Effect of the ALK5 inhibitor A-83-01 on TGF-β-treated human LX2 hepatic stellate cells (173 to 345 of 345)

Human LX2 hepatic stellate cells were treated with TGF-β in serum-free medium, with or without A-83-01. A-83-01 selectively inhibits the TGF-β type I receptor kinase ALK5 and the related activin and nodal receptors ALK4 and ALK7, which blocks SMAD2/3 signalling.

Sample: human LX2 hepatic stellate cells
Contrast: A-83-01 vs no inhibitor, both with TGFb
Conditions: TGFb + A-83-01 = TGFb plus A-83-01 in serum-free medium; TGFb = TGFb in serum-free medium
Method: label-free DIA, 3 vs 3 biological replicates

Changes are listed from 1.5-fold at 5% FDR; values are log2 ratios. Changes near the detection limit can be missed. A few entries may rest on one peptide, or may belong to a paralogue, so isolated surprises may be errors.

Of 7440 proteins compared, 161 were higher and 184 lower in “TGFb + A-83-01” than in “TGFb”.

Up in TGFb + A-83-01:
Transcription factor 20 (TCF20) [Q9UGU0]: +0.8, q=0.03; Cyclic AMP-dependent transcription factor ATF-6 alpha (ATF6) [P18850]: +0.8, q=0.02; Coiled-coil domain-containing protein 28A (CCDC28A) [Q8IWP9]: +0.7, q=0.003; Epsilon-sarcoglycan (SGCE) [O43556]: +0.7, q=0.01; Tyrosine-protein kinase Fyn (FYN) [P06241]: +0.7, q=0.03; Receptor-type tyrosine-protein phosphatase S (PTPRS) [Q13332]: +0.7, q=0.002; Mastermind-like domain-containing protein 1 (MAMLD1) [Q13495]: +0.7, q=0.003; Collagen alpha-1(VIII) chain (COL8A1) [P27658]: +0.7, q=0.01; Activin receptor type-1B (ACVR1B) [P36896]: +0.7, q=0.03; Zinc finger protein 768 (ZNF768) [Q9H5H4]: +0.7, q=0.05; Histone H3.1 (H3C1) [P68431]: +0.7, q=0.03; Synaptotagmin-1 (SYT1) [P21579]: +0.7, q=0.007; Lysosomal-associated transmembrane protein 4A (LAPTM4A) [Q15012]: +0.7, q=0.001; E3 ubiquitin-protein ligase Praja-2 (PJA2) [O43164]: +0.7, q=0.002; Coiled-coil domain-containing protein 80 (CCDC80) [Q76M96]: +0.7, q=0.02; Zinc transporter ZIP1 (SLC39A1) [Q9NY26]: +0.7, q=0.03; Squalene synthase (FDFT1) [P37268]: +0.7, q=0.002; Transmembrane protein 35B (TMEM35B) [Q8NCS4]: +0.7, q=0.008; Protein sidekick-1 (SDK1) [Q7Z5N4]: +0.7, q=0.02.
3',5'-cyclic-AMP phosphodiesterase 4D (PDE4D) [Q08499]: +0.7, q=0.02; Nidogen-1 (NID1) [P14543]: +0.7, q=0.006; LYR motif-containing protein 2 (LYRM2) [Q9NU23]: +0.7, q=0.03; Vimentin (VIM) [P08670]: +0.7, q=0.0006; Keratinocyte-associated transmembrane protein 2 (KCT2) [Q8NC54]: +0.7, q=0.002; E3 ubiquitin-protein ligase RNF149 (RNF149) [Q8NC42]: +0.7, q=0.02; Syndecan-4 (SDC4) [P31431]: +0.7, q=0.001; Myb-related protein A (MYBL1) [P10243]: +0.7, q=0.02; Deoxynucleotidyltransferase terminal-interacting protein 1 (DNTTIP1) [Q9H147]: +0.7, q=0.02; THAP domain-containing protein 10 (THAP10) [Q9P2Z0]: +0.7, q=0.03; Lysine-rich nucleolar protein 1 (KNOP1) [Q1ED39]: +0.7, q=0.01; Ceramide glucosyltransferase (UGCG) [Q16739]: +0.7, q=0.008; Cingulin (CGN) [Q9P2M7]: +0.7, q=0.05; E3 ubiquitin-protein ligase RNFT1 (RNFT1) [Q5M7Z0]: +0.7, q=0.01; Asparaginyl-tRNA synthetase (NARS2) [Q96I59]: +0.7, q=0.04; Acyl-CoA (8-3)-desaturase (FADS1) [O60427]: +0.7, q=0.002; Methylsterol monooxygenase 1 (MSMO1) [Q15800]: +0.7, q=0.001; Neogenin (NEO1) [Q92859]: +0.7, q=0.002; Golgi-associated plant pathogenesis-related protein 1 (GLIPR2) [Q9H4G4]: +0.7, q=0.006.
Putative E3 ubiquitin-protein ligase UNKL (UNKL) [Q9H9P5]: +0.7, q=0.007; Protein FAM8A1 (FAM8A1) [Q9UBU6]: +0.7, q=0.005; Adhesion G-protein coupled receptor G6 (ADGRG6) [Q86SQ4]: +0.7, q=0.005; Presenilin-2 (PSEN2) [P49810]: +0.7, q=0.001; Metallothionein-1F (MT1F) [P04733]: +0.7, q=0.02; Epidermal growth factor-like protein 7 (EGFL7) [Q9UHF1]: +0.7, q=0.02; Adenylate kinase isoenzyme 5 (AK5) [Q9Y6K8]: +0.7, q=0.001; Semaphorin-5A (SEMA5A) [Q13591]: +0.6, q=0.01; Beta-1,3-galactosyl-O-glycosyl-glycoprotein beta-1,6-N-acetylglucosaminyltransferase (GCNT1) [Q02742]: +0.6, q=0.01; Exonuclease 1 (EXO1) [Q9UQ84]: +0.6, q=0.04; Anthrax toxin receptor 2 (ANTXR2) [P58335]: +0.6, q=0.02; Acyl-CoA 6-desaturase (FADS2) [O95864]: +0.6, q=0.002; Fibronectin (FN1) [P02751]: +0.6, q=0.0003; CD99 antigen (CD99) [P14209]: +0.6, q=0.01; Protein HTATIP2 (HTATIP2) [Q9BUP3]: +0.6, q=0.03; Dedicator of cytokinesis protein 9 (DOCK9) [Q9BZ29]: +0.6, q=0.0004; All-trans-retinol 13,14-reductase (RETSAT) [Q6NUM9]: +0.6, q=0.0004; Synaptic vesicle glycoprotein 2A (SV2A) [Q7L0J3]: +0.6, q=0.0004; Dedicator of cytokinesis protein 4 (DOCK4) [Q8N1I0]: +0.6, q=0.02.
AF4/FMR2 family member 1 (AFF1) [P51825]: +0.6, q=0.01; 3-keto-steroid reductase/17-beta-hydroxysteroid dehydrogenase 7 (HSD17B7) [P56937]: +0.6, q=0.001; Rho GTPase-activating protein 25 (ARHGAP25) [P42331]: +0.6, q=0.03; UbiA prenyltransferase domain-containing protein 1 (UBIAD1) [Q9Y5Z9]: +0.6, q=0.05; Discoidin domain-containing receptor 2 (DDR2) [Q16832]: +0.6, q=0.0008; Histone H4 (H4C1) [P62805]: +0.6, q=0.002; Transmembrane protein 255A (TMEM255A) [Q5JRV8]: +0.6, q=0.02; Ras-related protein Rap-2c (RAP2C) [Q9Y3L5]: +0.6, q=0.006; Nucleotide exchange factor SIL1 (SIL1) [Q9H173]: +0.6, q=0.005; Stromal cell-derived factor 2 (SDF2) [Q99470]: +0.6, q=0.01; Zinc transporter ZIP10 (SLC39A10) [Q9ULF5]: +0.6, q=0.002; Glomulin (GLMN) [Q92990]: +0.6, q=0.04; G-protein coupled receptor-associated sorting protein 2 (GPRASP2) [Q96D09]: +0.6, q=0.02; Protocadherin gamma-A11 (PCDHGA11) [Q9Y5H2]: +0.6, q=0.01; Chromosome alignment-maintaining phosphoprotein 1 (CHAMP1) [Q96JM3]: +0.6, q=0.002; Proprotein convertase subtilisin/kexin type 9 (PCSK9) [Q8NBP7]: +0.6, q=0.04; Zinc finger protein 358 (ZNF358) [Q9NW07]: +0.6, q=0.05; Filamin A-interacting protein 1-like (FILIP1L) [Q4L180]: +0.6, q=0.0005; Rho guanine nucleotide exchange factor 5 (ARHGEF5) [Q12774]: +0.6, q=0.04.
Lipid droplet assembly factor 1 (LDAF1) [Q96B96]: +0.6, q=0.03.

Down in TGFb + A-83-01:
Aldo-keto reductase family 1 member C1 (AKR1C1) [Q04828]: -0.8, q=0.001; Histone-lysine N-methyltransferase EZH1 (EZH1) [Q92800]: -0.8, q=0.03; Paraneoplastic antigen Ma1 (PNMA1) [Q8ND90]: -0.8, q=0.008; Four and a half LIM domains protein 2 (FHL2) [Q14192]: -0.8, q=0.0002; Branched-chain-amino-acid aminotransferase, cytosolic (BCAT1) [P54687]: -0.8, q=0.001; Phosphoinositide-3-kinase-interacting protein 1 (PIK3IP1) [Q96FE7]: -0.8, q=0.005; Ribonuclease P protein subunit p21 (RPP21) [Q9H633]: -0.8, q=0.02; D-dopachrome decarboxylase (DDT) [P30046]: -0.8, q=0.005; Protein-lysine 6-oxidase (LOX) [P28300]: -0.8, q=0.0006; COX assembly mitochondrial protein 2 homolog (CMC2) [Q9NRP2]: -0.8, q=0.002; E3 ubiquitin-protein ligase SH3RF1 (SH3RF1) [Q7Z6J0]: -0.8, q=0.002; G-protein coupled receptor-associated sorting protein 1 (GPRASP1) [Q5JY77]: -0.8, q=0.002; Caspase-2 (CASP2) [P42575]: -0.8, q=0.001; Ribose-phosphate pyrophosphokinase 1 (PRPS1) [P60891]: -0.8, q=0.0006; Fibrillin-1 (FBN1) [P35555]: -0.8, q=0.0004; 7-methylguanosine phosphate-specific 5'-nucleotidase (NT5C3B) [Q969T7]: -0.8, q=0.04; Enolase-phosphatase E1 (ENOPH1) [Q9UHY7]: -0.7, q=0.01; EGF-containing fibulin-like extracellular matrix protein 1 (EFEMP1) [Q12805]: -0.7, q=0.03; Protein MANBAL (MANBAL) [Q9NQG1]: -0.7, q=0.02; Divergent protein kinase domain 1A (DIPK1A) [Q5T7M9]: -0.7, q=0.02; Tuftelin (TUFT1) [Q9NNX1]: -0.7, q=0.003; Refilin-B (RFLNB) [Q8N5W9]: -0.7, q=0.009.
Proteasomal ATPase-associated factor 1 (PAAF1) [Q9BRP4]: -0.7, q=0.002; Protein WWC2 (WWC2) [Q6AWC2]: -0.7, q=0.02; Adenine nucleotide translocase lysine N-methyltransferase (ANTKMT) [Q9BQD7]: -0.7, q=0.02; Calcineurin subunit B type 1 (PPP3R1) [P63098]: -0.7, q=0.03; COMM domain-containing protein 6 (COMMD6) [Q7Z4G1]: -0.7, q=0.0008; Zinc finger protein 40 (HIVEP1) [P15822]: -0.7, q=0.03; Tumor necrosis factor ligand superfamily member 13B (TNFSF13B) [Q9Y275]: -0.7, q=0.004; Cx9C motif-containing protein 4 (CMC4) [P56277]: -0.7, q=0.02; Nuclear factor of activated T-cells, cytoplasmic 2 (NFATC2) [Q13469]: -0.7, q=0.04; 3-hydroxy-3-methylglutaryl-coenzyme A reductase (HMGCR) [P04035]: -0.7, q=0.001; Transcription factor 4 (TCF4) [P15884]: -0.7, q=0.0008; Actin-binding LIM protein 3 (ABLIM3) [O94929]: -0.7, q=0.006; Cytochrome b-c1 complex subunit 6-like, mitochondrial (UQCRHL) [A0A096LP55]: -0.7, q=0.007; Proline-rich protein 3 (PRR3) [P79522]: -0.7, q=0.02; E3 ubiquitin-protein ligase KCMF1 (KCMF1) [Q9P0J7]: -0.7, q=0.0007; GPN-loop GTPase 3 (GPN3) [Q9UHW5]: -0.7, q=0.02; Pre-rRNA-processing protein TSR2 homolog (TSR2) [Q969E8]: -0.7, q=0.0008; Neurogranin (NRGN) [Q92686]: -0.7, q=0.03; SH2 domain-containing adapter protein B (SHB) [Q15464]: -0.7, q=0.02; Endosomal/lysosomal proton channel TMEM175 (TMEM175) [Q9BSA9]: -0.7, q=0.02; Mediator of RNA polymerase II transcription subunit 27 (MED27) [Q6P2C8]: -0.7, q=0.04; Cytochrome c oxidase assembly factor 6 homolog (COA6) [Q5JTJ3]: -0.7, q=0.02.
Hydroxymethylglutaryl-CoA lyase, mitochondrial (HMGCL) [P35914]: -0.7, q=0.02; Frizzled-8 (FZD8) [Q9H461]: -0.7, q=0.01; Glioma pathogenesis-related protein 1 (GLIPR1) [P48060]: -0.7, q=0.002; Caspase-8 (CASP8) [Q14790]: -0.7, q=0.03; Tyrosine-protein kinase BAZ1B (BAZ1B) [Q9UIG0]: -0.7, q=0.02; Leucine carboxyl methyltransferase 1 (LCMT1) [Q9UIC8]: -0.7, q=0.009; Protein MGARP (MGARP) [Q8TDB4]: -0.7, q=0.005; Insulin-like growth factor-binding protein 7 (IGFBP7) [Q16270]: -0.7, q=0.0004; E3 ubiquitin-protein ligase TRIM32 (TRIM32) [Q13049]: -0.7, q=0.003; Fibronectin type III domain-containing protein 3B (FNDC3B) [Q53EP0]: -0.7, q=0.001; CXXC motif containing zinc binding protein (CZIB) [Q9NWV4]: -0.7, q=0.0002; Annexin A4 (ANXA4) [P09525]: -0.7, q=0.0006; SH2 domain-containing protein 5 (SH2D5) [Q6ZV89]: -0.7, q=0.02; CD59 glycoprotein (CD59) [P13987]: -0.7, q=0.0003; Protein XRP2 (RP2) [O75695]: -0.7, q=0.009; Collagen alpha-1(I) chain (COL1A1) [P02452]: -0.6, q=0.0006; Protein S100-A11 (S100A11) [P31949]: -0.6, q=0.006; Uridine phosphorylase 1 (UPP1) [Q16831]: -0.6, q=0.004; LanC-like protein 2 (LANCL2) [Q9NS86]: -0.6, q=0.002; Nuclear receptor corepressor 2 (NCOR2) [Q9Y618]: -0.6, q=0.0003; Dipeptidyl peptidase 1 (CTSC) [P53634]: -0.6, q=0.03; Protein jagged-1 (JAG1) [P78504]: -0.6, q=0.002.
Protein MEMO1 (MEMO1) [Q9Y316]: -0.6, q=0.001; AN1-type zinc finger protein 6 (ZFAND6) [Q6FIF0]: -0.6, q=0.05; Androgen-induced gene 1 protein (AIG1) [Q9NVV5]: -0.6, q=0.04; Electron transfer flavoprotein subunit alpha, mitochondrial (ETFA) [P13804]: -0.6, q=0.002; N-acylneuraminate-9-phosphatase (NANP) [Q8TBE9]: -0.6, q=0.01; Cyclin-dependent kinase 6 (CDK6) [Q00534]: -0.6, q=0.02; Bcl-2-like protein 2 (BCL2L2) [Q92843]: -0.6, q=0.02; Stromal membrane-associated protein 1 (SMAP1) [Q8IYB5]: -0.6, q=0.03; 6-phosphofructo-2-kinase/fructose-2,6-bisphosphatase 3 (PFKFB3) [Q16875]: -0.6, q=0.01; Probable cytosolic iron-sulfur protein assembly protein CIAO1 (CIAO1) [O76071]: -0.6, q=0.008; High affinity cationic amino acid transporter 1 (SLC7A1) [P30825]: -0.6, q=0.01; Bcl-2-like protein 12 (BCL2L12) [Q9HB09]: -0.6, q=0.02; Kelch repeat and BTB domain-containing protein 11 (KBTBD11) [O94819]: -0.6, q=0.02; Cytochrome c1, heme protein, mitochondrial (CYC1) [P08574]: -0.6, q=0.007; Prostamide/prostaglandin F synthase (PRXL2B) [Q8TBF2]: -0.6, q=0.02; Protein FAM83G (FAM83G) [A6ND36]: -0.6, q=0.01; U3 small nucleolar RNA-associated protein 4 homolog (UTP4) [Q969X6]: -0.6, q=0.02; Smoothelin (SMTN) [P53814]: -0.6, q=0.0003; Influenza virus NS1A-binding protein (IVNS1ABP) [Q9Y6Y0]: -0.6, q=0.007; Annexin A2 (ANXA2) [P07355]: -0.6, q=0.0008; Zinc finger protein GLI2 (GLI2) [P10070]: -0.6, q=0.02; Small ribosomal subunit protein uS12m (MRPS12) [O15235]: -0.6, q=0.009.
Methylosome protein WDR77 (WDR77) [Q9BQA1]: -0.6, q=0.02; Leucine-rich repeat-containing protein 20 (LRRC20) [Q8TCA0]: -0.6, q=0.03; Krueppel-like factor 16 (KLF16) [Q9BXK1]: -0.6, q=0.002; Small ribosomal subunit protein eS12 (RPS12) [P25398]: -0.6, q=0.001; Guanine nucleotide-binding protein-like 3-like protein (GNL3L) [Q9NVN8]: -0.6, q=0.006; Cysteine-rich PDZ-binding protein (CRIPT) [Q9P021]: -0.6, q=0.03; Four and a half LIM domains protein 1 (FHL1) [Q13642]: -0.6, q=0.0004; Vacuolar protein sorting-associated protein 29 (VPS29) [Q9UBQ0]: -0.6, q=0.01.